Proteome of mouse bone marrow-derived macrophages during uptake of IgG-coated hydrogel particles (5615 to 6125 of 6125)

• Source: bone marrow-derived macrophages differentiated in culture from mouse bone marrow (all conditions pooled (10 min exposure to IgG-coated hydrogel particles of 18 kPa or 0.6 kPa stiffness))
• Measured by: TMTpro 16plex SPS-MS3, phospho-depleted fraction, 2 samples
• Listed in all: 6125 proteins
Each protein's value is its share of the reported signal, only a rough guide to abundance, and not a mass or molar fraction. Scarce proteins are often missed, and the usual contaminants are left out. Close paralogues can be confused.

{"gene": "Usb1", "share (ppm)": 8.9}
{"gene": "Gm5580", "share (ppm)": 8.9}
{"gene": "Ptpn18", "share (ppm)": 8.9}
{"gene": "Npm3", "share (ppm)": 8.9}
{"gene": "Fmnl3", "share (ppm)": 8.9}
{"gene": "Dram2", "share (ppm)": 8.9}
{"gene": "Gbp6", "share (ppm)": 8.8}
{"gene": "Opa3", "share (ppm)": 8.8}
{"gene": "Sppl2b", "share (ppm)": 8.8}
{"gene": "Ttc39b", "share (ppm)": 8.8}
{"gene": "Pea15", "share (ppm)": 8.8}
{"gene": "Nlrp1a", "share (ppm)": 8.8}
{"gene": "Ppp2r5b", "share (ppm)": 8.7}
{"gene": "Rnf25", "share (ppm)": 8.7}
{"gene": "Rxra", "share (ppm)": 8.7}
{"gene": "Cab39l", "share (ppm)": 8.7}
{"gene": "Mrps15", "share (ppm)": 8.7}
{"gene": "Lonp2", "share (ppm)": 8.7}
{"gene": "Acta2", "share (ppm)": 8.6}
{"gene": "Gng2", "share (ppm)": 8.6}
{"gene": "Dph6", "share (ppm)": 8.6}
{"gene": "Cyth2", "share (ppm)": 8.6}
{"gene": "S100a1", "share (ppm)": 8.6}
{"gene": "Pcbd2", "share (ppm)": 8.6}
{"gene": "Mrpl51", "share (ppm)": 8.5}
{"gene": "Traf7", "share (ppm)": 8.5}
{"gene": "Yars2", "share (ppm)": 8.5}
{"gene": "Csrp2", "share (ppm)": 8.5}
{"gene": "Chst12", "share (ppm)": 8.5}
{"gene": "Sars2", "share (ppm)": 8.5}
{"gene": "Bloc1s4", "share (ppm)": 8.5}
{"gene": "Rnf141", "share (ppm)": 8.4}
{"gene": "Nom1", "share (ppm)": 8.4}
{"gene": "Uqcrh", "share (ppm)": 8.4}
{"gene": "Fbxo4", "share (ppm)": 8.4}
{"gene": "Smyd2", "share (ppm)": 8.4}
{"gene": "Samtor", "share (ppm)": 8.4}
{"gene": "Gstt2", "share (ppm)": 8.3}
{"gene": "Tamm41", "share (ppm)": 8.3}
{"gene": "Mea1", "share (ppm)": 8.3}
{"gene": "Dph7", "share (ppm)": 8.3}
{"gene": "E2f8", "share (ppm)": 8.3}
{"gene": "Col2a1", "share (ppm)": 8.3}
{"gene": "Snx10", "share (ppm)": 8.3}
{"gene": "Sdhd", "share (ppm)": 8.2}
{"gene": "Shkbp1", "share (ppm)": 8.2}
{"gene": "Iftap", "share (ppm)": 8.2}
{"gene": "Zcchc9", "share (ppm)": 8.2}
{"gene": "Dnajc15", "share (ppm)": 8.2}
{"gene": "Hdac5", "share (ppm)": 8.2}
{"gene": "Dip2c", "share (ppm)": 8.2}
{"gene": "Sap30", "share (ppm)": 8.1}
{"gene": "Klhl7", "share (ppm)": 8.1}
{"gene": "Cdyl", "share (ppm)": 8.1}
{"gene": "Elovl5", "share (ppm)": 8.1}
{"gene": "Paqr4", "share (ppm)": 8.1}
{"gene": "Lama5", "share (ppm)": 8.1}
{"gene": "A0A240FAT1", "share (ppm)": 8.1}
{"gene": "Arhgap26", "share (ppm)": 8.1}
{"gene": "Gm29094", "share (ppm)": 8.1}
{"gene": "Prkci", "share (ppm)": 8.1}
{"gene": "Tfcp2", "share (ppm)": 8}
{"gene": "Pilra", "share (ppm)": 8}
{"gene": "Xrcc4", "share (ppm)": 8}
{"gene": "Mrpl23", "share (ppm)": 8}
{"gene": "Polr1g", "share (ppm)": 8}
{"gene": "Cyp4v2", "share (ppm)": 8}
{"gene": "Lin9", "share (ppm)": 7.9}
{"gene": "Map2k6", "share (ppm)": 7.9}
{"gene": "Atpif1", "share (ppm)": 7.9}
{"gene": "Zdhhc5", "share (ppm)": 7.9}
{"gene": "Lin54", "share (ppm)": 7.9}
{"gene": "Tab1", "share (ppm)": 7.9}
{"gene": "Znf280c", "share (ppm)": 7.9}
{"gene": "Frmd4b", "share (ppm)": 7.8}
{"gene": "Acap3", "share (ppm)": 7.8}
{"gene": "Ccdc51", "share (ppm)": 7.8}
{"gene": "B4gat1", "share (ppm)": 7.8}
{"gene": "Guf1", "share (ppm)": 7.8}
{"gene": "Cox20", "share (ppm)": 7.7}
{"gene": "Cdan1", "share (ppm)": 7.7}
{"gene": "Bard1", "share (ppm)": 7.7}
{"gene": "Armc7", "share (ppm)": 7.7}
{"gene": "Snx13", "share (ppm)": 7.7}
{"gene": "Gm28047", "share (ppm)": 7.7}
{"gene": "Orc5", "share (ppm)": 7.7}
{"gene": "Mpdu1", "share (ppm)": 7.7}
{"gene": "Vkorc1l1", "share (ppm)": 7.7}
{"gene": "Dars2", "share (ppm)": 7.7}
{"gene": "Mitd1", "share (ppm)": 7.6}
{"gene": "Ublcp1", "share (ppm)": 7.6}
{"gene": "Egln1", "share (ppm)": 7.6}
{"gene": "Mto1", "share (ppm)": 7.6}
{"gene": "Smcr7l", "share (ppm)": 7.5}
{"gene": "Oxsm", "share (ppm)": 7.5}
{"gene": "Foxp4", "share (ppm)": 7.5}
{"gene": "Ctsg", "share (ppm)": 7.5}
{"gene": "Mrpl34", "share (ppm)": 7.4}
{"gene": "Pten", "share (ppm)": 7.4}
{"gene": "Pdk3", "share (ppm)": 7.4}
{"gene": "Elf1", "share (ppm)": 7.4}
{"gene": "Il10rb", "share (ppm)": 7.4}
{"gene": "Bmp1", "share (ppm)": 7.3}
{"gene": "Zup1", "share (ppm)": 7.3}
{"gene": "Slbp", "share (ppm)": 7.3}
{"gene": "Abraxas1", "share (ppm)": 7.3}
{"gene": "B3GNT2", "share (ppm)": 7.3}
{"gene": "Dennd6a", "share (ppm)": 7.3}
{"gene": "Glce", "share (ppm)": 7.3}
{"gene": "Mfsd6", "share (ppm)": 7.3}
{"gene": "Pnpo", "share (ppm)": 7.3}
{"gene": "Qtrtd1", "share (ppm)": 7.2}
{"gene": "Ankrd46", "share (ppm)": 7.2}
{"gene": "Tfeb", "share (ppm)": 7.2}
{"gene": "Kansl3", "share (ppm)": 7.2}
{"gene": "Hnmt", "share (ppm)": 7.2}
{"gene": "Atp6v1g1", "share (ppm)": 7.1}
{"gene": "Tatdn2", "share (ppm)": 7.1}
{"gene": "Atp5j2", "share (ppm)": 7.1}
{"gene": "Cmss1", "share (ppm)": 7.1}
{"gene": "Gmnn", "share (ppm)": 7.1}
{"gene": "Cep350", "share (ppm)": 7.1}
{"gene": "Wdr70", "share (ppm)": 7.1}
{"gene": "Agpat2", "share (ppm)": 7}
{"gene": "Msh3", "share (ppm)": 7}
{"gene": "Focad", "share (ppm)": 7}
{"gene": "Ppfia2", "share (ppm)": 7}
{"gene": "Drosha", "share (ppm)": 7}
{"gene": "Arl6ip6", "share (ppm)": 7}
{"gene": "Def8", "share (ppm)": 7}
{"gene": "Dst", "share (ppm)": 6.9}
{"gene": "Col1a1", "share (ppm)": 6.9}
{"gene": "Ddah2", "share (ppm)": 6.9}
{"gene": "Cdk20", "share (ppm)": 6.9}
{"gene": "Llgl1", "share (ppm)": 6.9}
{"gene": "Tnfrsf26", "share (ppm)": 6.9}
{"gene": "Psmg3", "share (ppm)": 6.9}
{"gene": "Zfyve27", "share (ppm)": 6.8}
{"gene": "Acy1", "share (ppm)": 6.8}
{"gene": "Mtmr2", "share (ppm)": 6.8}
{"gene": "Coa3", "share (ppm)": 6.8}
{"gene": "H2-M3", "share (ppm)": 6.8}
{"gene": "Iba57", "share (ppm)": 6.8}
{"gene": "Tprn", "share (ppm)": 6.8}
{"gene": "Tusc3", "share (ppm)": 6.8}
{"gene": "Chd1l", "share (ppm)": 6.8}
{"gene": "N6amt1", "share (ppm)": 6.7}
{"gene": "Zscan26", "share (ppm)": 6.7}
{"gene": "Fem1b", "share (ppm)": 6.7}
{"gene": "Arnt", "share (ppm)": 6.7}
{"gene": "Atf7ip", "share (ppm)": 6.6}
{"gene": "Elf2", "share (ppm)": 6.6}
{"gene": "Nfic", "share (ppm)": 6.6}
{"gene": "Fbxo9", "share (ppm)": 6.6}
{"gene": "Cdt1", "share (ppm)": 6.6}
{"gene": "Hdhd5", "share (ppm)": 6.6}
{"gene": "Echdc1", "share (ppm)": 6.6}
{"gene": "Plscr3", "share (ppm)": 6.6}
{"gene": "Rnf126", "share (ppm)": 6.6}
{"gene": "Mad2l1bp", "share (ppm)": 6.5}
{"gene": "Rbbp9", "share (ppm)": 6.5}
{"gene": "Cox5a", "share (ppm)": 6.5}
{"gene": "Ostm1", "share (ppm)": 6.5}
{"gene": "Micall1", "share (ppm)": 6.5}
{"gene": "Phf14", "share (ppm)": 6.5}
{"gene": "Plekha1", "share (ppm)": 6.4}
{"gene": "C1d", "share (ppm)": 6.4}
{"gene": "Pex6", "share (ppm)": 6.4}
{"gene": "Fbll1", "share (ppm)": 6.4}
{"gene": "Rdh14", "share (ppm)": 6.4}
{"gene": "Krit1", "share (ppm)": 6.4}
{"gene": "Camsap1", "share (ppm)": 6.4}
{"gene": "Med11", "share (ppm)": 6.3}
{"gene": "Nudt19", "share (ppm)": 6.3}
{"gene": "Tank", "share (ppm)": 6.3}
{"gene": "Fbrs", "share (ppm)": 6.3}
{"gene": "Pag1", "share (ppm)": 6.3}
{"gene": "Fggy", "share (ppm)": 6.3}
{"gene": "Ezh1", "share (ppm)": 6.3}
{"gene": "Slc25a51", "share (ppm)": 6.3}
{"gene": "Gpatch4", "share (ppm)": 6.2}
{"gene": "Prune2", "share (ppm)": 6.2}
{"gene": "Ncoa1", "share (ppm)": 6.2}
{"gene": "Pigx", "share (ppm)": 6.2}
{"gene": "Lin7c", "share (ppm)": 6.2}
{"gene": "Dna2", "share (ppm)": 6.2}
{"gene": "Tnks1bp1", "share (ppm)": 6.2}
{"gene": "Cutc", "share (ppm)": 6.2}
{"gene": "Dnm3", "share (ppm)": 6.2}
{"gene": "Atxn1l", "share (ppm)": 6.1}
{"gene": "Dap", "share (ppm)": 6.1}
{"gene": "Gemin2", "share (ppm)": 6.1}
{"gene": "Gch1", "share (ppm)": 6.1}
{"gene": "R3hdm2", "share (ppm)": 6.1}
{"gene": "Hrob", "share (ppm)": 6}
{"gene": "Golga1", "share (ppm)": 6}
{"gene": "Znf148", "share (ppm)": 6}
{"gene": "Ndel1", "share (ppm)": 6}
{"gene": "Pex10", "share (ppm)": 6}
{"gene": "Rrm2b", "share (ppm)": 6}
{"gene": "Nfatc3", "share (ppm)": 6}
{"gene": "Cnot4", "share (ppm)": 6}
{"gene": "C6EQG6", "share (ppm)": 6}
{"gene": "Mpc1", "share (ppm)": 6}
{"gene": "Rnf121", "share (ppm)": 5.9}
{"gene": "Phldb1", "share (ppm)": 5.9}
{"gene": "Nme4", "share (ppm)": 5.9}
{"gene": "Exog", "share (ppm)": 5.9}
{"gene": "Alg6", "share (ppm)": 5.9}
{"gene": "Dgkq", "share (ppm)": 5.9}
{"gene": "Tnfrsf1a", "share (ppm)": 5.9}
{"gene": "Foxk2", "share (ppm)": 5.9}
{"gene": "Chpf2", "share (ppm)": 5.9}
{"gene": "Txlng", "share (ppm)": 5.9}
{"gene": "Szt2", "share (ppm)": 5.9}
{"gene": "Foxj2", "share (ppm)": 5.9}
{"gene": "Pram1", "share (ppm)": 5.9}
{"gene": "Mrpl39", "share (ppm)": 5.9}
{"gene": "Chlsn", "share (ppm)": 5.8}
{"gene": "Fam89b", "share (ppm)": 5.8}
{"gene": "Mak16", "share (ppm)": 5.8}
{"gene": "Fam133b", "share (ppm)": 5.8}
{"gene": "Slc11a2", "share (ppm)": 5.8}
{"gene": "Pclaf", "share (ppm)": 5.8}
{"gene": "Pdcl", "share (ppm)": 5.8}
{"gene": "Naa30", "share (ppm)": 5.7}
{"gene": "Itgb3", "share (ppm)": 5.7}
{"gene": "Cxxc1", "share (ppm)": 5.7}
{"gene": "Chtf18", "share (ppm)": 5.7}
{"gene": "Vamp3", "share (ppm)": 5.7}
{"gene": "U2af1l4", "share (ppm)": 5.7}
{"gene": "Eif1ax", "share (ppm)": 5.7}
{"gene": "Mbp", "share (ppm)": 5.7}
{"gene": "Tbc1d22b", "share (ppm)": 5.7}
{"gene": "Psmg2", "share (ppm)": 5.6}
{"gene": "Scamp4", "share (ppm)": 5.6}
{"gene": "Zftraf1", "share (ppm)": 5.6}
{"gene": "Strada", "share (ppm)": 5.6}
{"gene": "Rnf13", "share (ppm)": 5.6}
{"gene": "Dnajc24", "share (ppm)": 5.5}
{"gene": "Pvrl2", "share (ppm)": 5.5}
{"gene": "Pias4", "share (ppm)": 5.5}
{"gene": "Zfand2b", "share (ppm)": 5.5}
{"gene": "Ptpn2", "share (ppm)": 5.4}
{"gene": "Bj2", "share (ppm)": 5.4}
{"gene": "Gtpbp3", "share (ppm)": 5.4}
{"gene": "Alg13", "share (ppm)": 5.4}
{"gene": "Ing3", "share (ppm)": 5.4}
{"gene": "Cyld", "share (ppm)": 5.3}
{"gene": "Cep135", "share (ppm)": 5.3}
{"gene": "Xiap", "share (ppm)": 5.3}
{"gene": "Smim7", "share (ppm)": 5.3}
{"gene": "Chd2", "share (ppm)": 5.3}
{"gene": "Ggcx", "share (ppm)": 5.2}
{"gene": "Ebag9", "share (ppm)": 5.2}
{"gene": "Ckmt1", "share (ppm)": 5.2}
{"gene": "Pcp4l1", "share (ppm)": 5.2}
{"gene": "Ptk2", "share (ppm)": 5.2}
{"gene": "Chrac1", "share (ppm)": 5.2}
{"gene": "Zgpat", "share (ppm)": 5.2}
{"gene": "Znf24", "share (ppm)": 5.2}
{"gene": "Braf", "share (ppm)": 5.2}
{"gene": "Tmem131", "share (ppm)": 5.2}
{"gene": "Chn2", "share (ppm)": 5.2}
{"gene": "Spc25", "share (ppm)": 5.1}
{"gene": "Mocs3", "share (ppm)": 5.1}
{"gene": "Anapc10", "share (ppm)": 5.1}
{"gene": "Hjurp", "share (ppm)": 5.1}
{"gene": "Hmbox1", "share (ppm)": 5.1}
{"gene": "Gpn3", "share (ppm)": 5.1}
{"gene": "BC027231", "share (ppm)": 5.1}
{"gene": "Lrrc41", "share (ppm)": 5.1}
{"gene": "Dpm3", "share (ppm)": 5}
{"gene": "Sft2d3", "share (ppm)": 5}
{"gene": "Nbeal1", "share (ppm)": 5}
{"gene": "Kdm1b", "share (ppm)": 5}
{"gene": "Arf1", "share (ppm)": 5}
{"gene": "Arl6ip4", "share (ppm)": 5}
{"gene": "Tmem87b", "share (ppm)": 5}
{"gene": "Ube3b", "share (ppm)": 5}
{"gene": "Lrrk1", "share (ppm)": 4.9}
{"gene": "Taf1", "share (ppm)": 4.9}
{"gene": "Myh3", "share (ppm)": 4.9}
{"gene": "Znf654", "share (ppm)": 4.9}
{"gene": "Metrnl", "share (ppm)": 4.9}
{"gene": "Ddx60", "share (ppm)": 4.9}
{"gene": "Unc119b", "share (ppm)": 4.9}
{"gene": "Lnx2", "share (ppm)": 4.9}
{"gene": "Ctu1", "share (ppm)": 4.9}
{"gene": "Cd5l", "share (ppm)": 4.9}
{"gene": "P3h1", "share (ppm)": 4.8}
{"gene": "Wdr53", "share (ppm)": 4.8}
{"gene": "B3gnt8", "share (ppm)": 4.8}
{"gene": "Dpy30", "share (ppm)": 4.8}
{"gene": "Map3k15", "share (ppm)": 4.8}
{"gene": "Spire1", "share (ppm)": 4.8}
{"gene": "Stard4", "share (ppm)": 4.8}
{"gene": "Psen2", "share (ppm)": 4.8}
{"gene": "Prps1l1", "share (ppm)": 4.8}
{"gene": "Gna11", "share (ppm)": 4.8}
{"gene": "Birc2", "share (ppm)": 4.8}
{"gene": "Dusp7", "share (ppm)": 4.7}
{"gene": "Dusp12", "share (ppm)": 4.7}
{"gene": "Dgat1", "share (ppm)": 4.7}
{"gene": "Cenpv", "share (ppm)": 4.7}
{"gene": "Ak1", "share (ppm)": 4.7}
{"gene": "Zfp91", "share (ppm)": 4.7}
{"gene": "Mcur1", "share (ppm)": 4.7}
{"gene": "A2N494", "share (ppm)": 4.7}
{"gene": "Mindy2", "share (ppm)": 4.7}
{"gene": "Jund", "share (ppm)": 4.6}
{"gene": "Zfp36l1", "share (ppm)": 4.6}
{"gene": "Znf652", "share (ppm)": 4.6}
{"gene": "Fastkd5", "share (ppm)": 4.6}
{"gene": "Rbm24", "share (ppm)": 4.6}
{"gene": "Coa6", "share (ppm)": 4.6}
{"gene": "Axl", "share (ppm)": 4.6}
{"gene": "Nmnat1", "share (ppm)": 4.6}
{"gene": "Ndfip1", "share (ppm)": 4.6}
{"gene": "1810008A18Rik", "share (ppm)": 4.6}
{"gene": "Sccpdh", "share (ppm)": 4.6}
{"gene": "Rexo1", "share (ppm)": 4.6}
{"gene": "Znhit3", "share (ppm)": 4.6}
{"gene": "Skiv2l2", "share (ppm)": 4.5}
{"gene": "Prxl2c", "share (ppm)": 4.5}
{"gene": "Map2k7", "share (ppm)": 4.5}
{"gene": "Parl", "share (ppm)": 4.5}
{"gene": "Prmt9", "share (ppm)": 4.5}
{"gene": "Tpk1", "share (ppm)": 4.5}
{"gene": "Acsf3", "share (ppm)": 4.5}
{"gene": "Vav2", "share (ppm)": 4.5}
{"gene": "Proser1", "share (ppm)": 4.4}
{"gene": "Tmem160", "share (ppm)": 4.4}
{"gene": "Atpaf2", "share (ppm)": 4.4}
{"gene": "Cox7a2l", "share (ppm)": 4.4}
{"gene": "Nrf1", "share (ppm)": 4.4}
{"gene": "Coq6", "share (ppm)": 4.4}
{"gene": "Nedd4", "share (ppm)": 4.4}
{"gene": "Pmvk", "share (ppm)": 4.4}
{"gene": "Pkn3", "share (ppm)": 4.4}
{"gene": "Dipk1a", "share (ppm)": 4.4}
{"gene": "Msantd2", "share (ppm)": 4.3}
{"gene": "Strbp", "share (ppm)": 4.3}
{"gene": "Brms1l", "share (ppm)": 4.3}
{"gene": "Polr1d", "share (ppm)": 4.2}
{"gene": "Suv39h1", "share (ppm)": 4.2}
{"gene": "Trim13", "share (ppm)": 4.2}
{"gene": "Spsb2", "share (ppm)": 4.2}
{"gene": "Abi3", "share (ppm)": 4.1}
{"gene": "Gse1", "share (ppm)": 4.1}
{"gene": "Mitf", "share (ppm)": 4.1}
{"gene": "Cxcr4", "share (ppm)": 4.1}
{"gene": "Smn1", "share (ppm)": 4.1}
{"gene": "Ccnl2", "share (ppm)": 4.1}
{"gene": "Polk", "share (ppm)": 4.1}
{"gene": "Gpn2", "share (ppm)": 4}
{"gene": "Afdn", "share (ppm)": 4}
{"gene": "Hsd17b8", "share (ppm)": 4}
{"gene": "Mycbp", "share (ppm)": 4}
{"gene": "Cd274", "share (ppm)": 4}
{"gene": "Ddx55", "share (ppm)": 4}
{"gene": "Eri3", "share (ppm)": 4}
{"gene": "Phrf1", "share (ppm)": 4}
{"gene": "Atad5", "share (ppm)": 4}
{"gene": "Cdca7l", "share (ppm)": 4}
{"gene": "Klhdc10", "share (ppm)": 3.9}
{"gene": "Q80VY1", "share (ppm)": 3.9}
{"gene": "Ly96", "share (ppm)": 3.9}
{"gene": "Cenpf", "share (ppm)": 3.9}
{"gene": "2310011J03Rik", "share (ppm)": 3.9}
{"gene": "Antkmt", "share (ppm)": 3.9}
{"gene": "Ttc4", "share (ppm)": 3.9}
{"gene": "Bgn", "share (ppm)": 3.9}
{"gene": "AI462493", "share (ppm)": 3.9}
{"gene": "Mlf2", "share (ppm)": 3.9}
{"gene": "Ranbp6", "share (ppm)": 3.8}
{"gene": "Vrk3", "share (ppm)": 3.8}
{"gene": "Nars2", "share (ppm)": 3.8}
{"gene": "LC", "share (ppm)": 3.8}
{"gene": "Ptpro", "share (ppm)": 3.8}
{"gene": "Baz2b", "share (ppm)": 3.8}
{"gene": "Mrpl15", "share (ppm)": 3.8}
{"gene": "Mvk", "share (ppm)": 3.8}
{"gene": "Supt7l", "share (ppm)": 3.8}
{"gene": "Fgfr1op2", "share (ppm)": 3.8}
{"gene": "Nlrc5", "share (ppm)": 3.7}
{"gene": "Rnf135", "share (ppm)": 3.7}
{"gene": "Sergef", "share (ppm)": 3.7}
{"gene": "Ppp1r8", "share (ppm)": 3.6}
{"gene": "Qtrt1", "share (ppm)": 3.6}
{"gene": "Ndufb6", "share (ppm)": 3.6}
{"gene": "Map3k1", "share (ppm)": 3.6}
{"gene": "Thap11", "share (ppm)": 3.6}
{"gene": "Ube2r2", "share (ppm)": 3.6}
{"gene": "Mrpl35", "share (ppm)": 3.6}
{"gene": "Hacd4", "share (ppm)": 3.6}
{"gene": "Lrrc16a", "share (ppm)": 3.6}
{"gene": "Borcs6", "share (ppm)": 3.6}
{"gene": "Macrod1", "share (ppm)": 3.6}
{"gene": "Prkrip1", "share (ppm)": 3.5}
{"gene": "Fdxr", "share (ppm)": 3.4}
{"gene": "Trp53rk", "share (ppm)": 3.4}
{"gene": "Cdkn1a", "share (ppm)": 3.4}
{"gene": "Nxt1", "share (ppm)": 3.4}
{"gene": "Pi15", "share (ppm)": 3.4}
{"gene": "Znrf2", "share (ppm)": 3.4}
{"gene": "Procr", "share (ppm)": 3.4}
{"gene": "Slc25a32", "share (ppm)": 3.3}
{"gene": "Stambpl1", "share (ppm)": 3.3}
{"gene": "Eef1akmt2", "share (ppm)": 3.3}
{"gene": "Marf1", "share (ppm)": 3.3}
{"gene": "Mmp12", "share (ppm)": 3.2}
{"gene": "Gm20503", "share (ppm)": 3.2}
{"gene": "Pomk", "share (ppm)": 3.2}
{"gene": "Habp4", "share (ppm)": 3.2}
{"gene": "Ciao3", "share (ppm)": 3.2}
{"gene": "Oas1g", "share (ppm)": 3.2}
{"gene": "Mrfap1", "share (ppm)": 3.2}
{"gene": "Ginm1", "share (ppm)": 3.2}
{"gene": "Ppp1ca", "share (ppm)": 3.2}
{"gene": "Uhrf1bp1", "share (ppm)": 3.2}
{"gene": "Fnip1", "share (ppm)": 3.2}
{"gene": "B3gat3", "share (ppm)": 3.2}
{"gene": "Usp12", "share (ppm)": 3.1}
{"gene": "Rpf1", "share (ppm)": 3.1}
{"gene": "Pogz", "share (ppm)": 3.1}
{"gene": "Map4k5", "share (ppm)": 3.1}
{"gene": "Ppox", "share (ppm)": 3.1}
{"gene": "Lrp8", "share (ppm)": 3.1}
{"gene": "Ddhd1", "share (ppm)": 3}
{"gene": "Ce9", "share (ppm)": 3}
{"gene": "Polr3h", "share (ppm)": 3}
{"gene": "Abhd10", "share (ppm)": 3}
{"gene": "Nsmce2", "share (ppm)": 3}
{"gene": "Nadk2", "share (ppm)": 3}
{"gene": "Fut8", "share (ppm)": 3}
{"gene": "Slc39a10", "share (ppm)": 3}
{"gene": "Dpcd", "share (ppm)": 2.9}
{"gene": "Setd2", "share (ppm)": 2.9}
{"gene": "Yaf2", "share (ppm)": 2.9}
{"gene": "Ciao2a", "share (ppm)": 2.9}
{"gene": "C2cd2", "share (ppm)": 2.9}
{"gene": "Fbxo38", "share (ppm)": 2.8}
{"gene": "Trdmt1", "share (ppm)": 2.8}
{"gene": "Sos1", "share (ppm)": 2.8}
{"gene": "Acad8", "share (ppm)": 2.8}
{"gene": "Ubxn2b", "share (ppm)": 2.7}
{"gene": "Mgat4a", "share (ppm)": 2.7}
{"gene": "Fuom", "share (ppm)": 2.7}
{"gene": "Slc7a6", "share (ppm)": 2.7}
{"gene": "Hspa1b", "share (ppm)": 2.7}
{"gene": "Abcb8", "share (ppm)": 2.7}
{"gene": "R3hcc1l", "share (ppm)": 2.6}
{"gene": "Kmt2c", "share (ppm)": 2.6}
{"gene": "Derl2", "share (ppm)": 2.5}
{"gene": "Phf23", "share (ppm)": 2.5}
{"gene": "Il6ra", "share (ppm)": 2.5}
{"gene": "Gykl1", "share (ppm)": 2.5}
{"gene": "Cln6", "share (ppm)": 2.5}
{"gene": "Bub1", "share (ppm)": 2.5}
{"gene": "Bin3", "share (ppm)": 2.5}
{"gene": "Mrps21", "share (ppm)": 2.5}
{"gene": "Tcf20", "share (ppm)": 2.4}
{"gene": "Paip2", "share (ppm)": 2.4}
{"gene": "Xrcc1", "share (ppm)": 2.4}
{"gene": "Clcn3", "share (ppm)": 2.4}
{"gene": "Dtnb", "share (ppm)": 2.3}
{"gene": "Hgh1", "share (ppm)": 2.3}
{"gene": "Bap1", "share (ppm)": 2.3}
{"gene": "Snrpg", "share (ppm)": 2.3}
{"gene": "Kdm4a", "share (ppm)": 2.3}
{"gene": "Tom1l2", "share (ppm)": 2.3}
{"gene": "Med21", "share (ppm)": 2.2}
{"gene": "Med13", "share (ppm)": 2.2}
{"gene": "Stard9", "share (ppm)": 2.2}
{"gene": "Ccne2", "share (ppm)": 2.2}
{"gene": "Itpripl2", "share (ppm)": 2.2}
{"gene": "Srbd1", "share (ppm)": 2.2}
{"gene": "Pwwp3a", "share (ppm)": 2.2}
{"gene": "Edem2", "share (ppm)": 2.2}
{"gene": "Ice1", "share (ppm)": 2.2}
{"gene": "Padi3", "share (ppm)": 2.2}
{"gene": "Tspo", "share (ppm)": 2.1}
{"gene": "Fam83d", "share (ppm)": 2.1}
{"gene": "Agtpbp1", "share (ppm)": 2.1}
{"gene": "Aga", "share (ppm)": 2.1}
{"gene": "Asf1a", "share (ppm)": 2.1}
{"gene": "G6pc3", "share (ppm)": 2.1}
{"gene": "Napsa", "share (ppm)": 2.1}
{"gene": "Kmt2b", "share (ppm)": 2}
{"gene": "Crlf2", "share (ppm)": 2}
{"gene": "Cdc42ep4", "share (ppm)": 2}
{"gene": "Asnsd1", "share (ppm)": 2}
{"gene": "Gpt2", "share (ppm)": 1.9}
{"gene": "Sh3pxd2a", "share (ppm)": 1.9}
{"gene": "Trmt44", "share (ppm)": 1.9}
{"gene": "2310028H24Rik", "share (ppm)": 1.9}
{"gene": "Hook2", "share (ppm)": 1.8}
{"gene": "Pde2a", "share (ppm)": 1.8}
{"gene": "Spout1", "share (ppm)": 1.8}
{"gene": "Rsbn1l", "share (ppm)": 1.8}
{"gene": "Dvl2", "share (ppm)": 1.8}
{"gene": "Mat1a", "share (ppm)": 1.8}
{"gene": "Zfp106", "share (ppm)": 1.8}
{"gene": "Pcx", "share (ppm)": 1.8}
{"gene": "Rwdd2b", "share (ppm)": 1.8}
{"gene": "Pgs1", "share (ppm)": 1.8}
{"gene": "Sbno2", "share (ppm)": 1.8}
{"gene": "Phactr2", "share (ppm)": 1.8}
{"gene": "Tec", "share (ppm)": 1.8}
{"gene": "Ap4b1", "share (ppm)": 1.7}